# tig (Trigger factor), Staphylococcus aureus

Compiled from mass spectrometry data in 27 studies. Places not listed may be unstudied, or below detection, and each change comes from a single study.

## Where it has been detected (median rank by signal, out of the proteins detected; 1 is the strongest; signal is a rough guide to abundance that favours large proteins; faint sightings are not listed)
cultured cells: rank 50 of 1300 (22 studies, middle half 26 to 74)

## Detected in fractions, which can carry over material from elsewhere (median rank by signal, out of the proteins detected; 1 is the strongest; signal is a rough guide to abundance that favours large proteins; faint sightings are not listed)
cultured cells, cytoplasm: rank 35 of 730 (1 study)
cultured cells, cell surface: rank 51 of 560 (3 studies, 21 to 55)
cultured cells, culture medium: rank 81 of 590 (3 studies, 71 to 120)
cultured cells, insoluble fraction: rank 140 of 600 (1 study)

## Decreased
A549 cell infection environment vs TSB medium, in ciprofloxacin-resistant Staphylococcus aureus (strain NCTC 8325 background): 1.9x (n=3)
cefazolin (16 µg/mL) vs untreated, in Staphylococcus aureus USA300 JE2 cultures in BHI broth: 1.5x (n=3)
growth on bovine serum vs growth on BHI, in Staphylococcus aureus JE2 (MRSA) cultures grown on agar: 1.6x (n=5)
growth in milk vs growth on BHI, in Staphylococcus aureus JE2 (MRSA) cultures grown on agar: 4.7x (n=5)
growth in milk vs growth on bovine serum, in Staphylococcus aureus JE2 (MRSA) cultures grown on agar: 2.7x (n=5)

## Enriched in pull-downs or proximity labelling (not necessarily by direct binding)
ABP2 probe (5 uM) vs DMSO, in activity-based probe pull-downs from Staphylococcus aureus cells: 2.6x (n=3)
ABP4 probe (5 uM) vs DMSO, in activity-based probe pull-downs from Staphylococcus aureus cells: 2.7x (n=3)
3 µM L15 probe vs DMSO, in Staphylococcus aureus USA300 Lac (JE2) cells, UV-irradiated, biotin-clicked and streptavidin-enriched: 3.6x (n=4)
6 µM L15 probe vs DMSO, in Staphylococcus aureus USA300 Lac (JE2) cells, UV-irradiated, biotin-clicked and streptavidin-enriched: 5.5x (n=4)

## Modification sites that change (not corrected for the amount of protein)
S318 phosphorylation (Q2FXQ6): acidic pH 5.5 vs pH 7.4, wild type, in Staphylococcus aureus NCTC 8325 cells: 1.9x higher (n=4)
S393 phosphorylation (Q2FXQ6): acidic pH 5.5 vs pH 7.4, wild type, in Staphylococcus aureus NCTC 8325 cells: 2.2x higher (n=4)
T400 phosphorylation (Q2FXQ6): stp deletion vs wild type, in Staphylococcus aureus cultures exposed to acidic DMEM: 7.7x higher (n=4)
T400 phosphorylation (Q2FXQ6): stp deletion vs wild type, both at pH 5.5, in Staphylococcus aureus NCTC 8325 cells: 9x higher (n=4)
T404 phosphorylation (Q2FXQ6): stp deletion vs wild type, in Staphylococcus aureus cultures exposed to acidic DMEM: 2x higher (n=4)
T404 phosphorylation (Q2FXQ6): stp deletion vs wild type, both at pH 5.5, in Staphylococcus aureus NCTC 8325 cells: 2.2x higher (n=4)
T404 phosphorylation (Q2FXQ6): acidic pH 5.5 vs pH 7.4, wild type, in Staphylococcus aureus NCTC 8325 cells: 2.6x higher (n=4)